Free amino acids and related amines in kidney of sedentary adult male F344 rats

This page covers kidneys from male Fischer 344 rats, six months old at the start of the study, kept as sedentary controls alongside an eight-week progressive treadmill training program. The controls spent 15 minutes a day, five days a week, on a treadmill that was not moving. A targeted LC-MS/MS panel with isotope-labelled internal standards quantified free amino acids and related amines in deproteinized whole-kidney homogenate.

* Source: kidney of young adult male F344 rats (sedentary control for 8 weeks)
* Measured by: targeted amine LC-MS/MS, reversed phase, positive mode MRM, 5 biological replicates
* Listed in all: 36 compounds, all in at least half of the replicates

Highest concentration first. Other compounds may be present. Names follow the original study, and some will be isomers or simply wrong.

1. Glutamic acid
2. Glycine
3. Taurine
4. Phosphoethanolamine
5. Serine
6. Alanine
7. Aspartic acid
8. Leucine
9. Asparagine
10. Threonine
11. Cysteine
12. Lysine
13. Valine
14. Proline
15. Arginine
16. Glutamine
17. Phenylalanine
18. Tyrosine
19. Ethanolamine
20. Methionine
21. Histidine
22. Isoleucine
23. Tryptophan
24. Ornithine
25. Hydroxyproline
26. Citrulline
27. 1-Methylhistidine
28. beta-Alanine
29. 2-Aminobutyric acid
30. 4-Aminobutyric acid
31. 3-Methylhistidine
32. Cystathionine
33. 2-Aminoadipic acid
34. Sarcosine
35. Hydroxylysine
36. 3-Aminoisobutyric acid

The panel is headed by glutamate, glycine and taurine, followed by phosphoethanolamine, serine and alanine. Ornithine and citrulline are present only at low levels.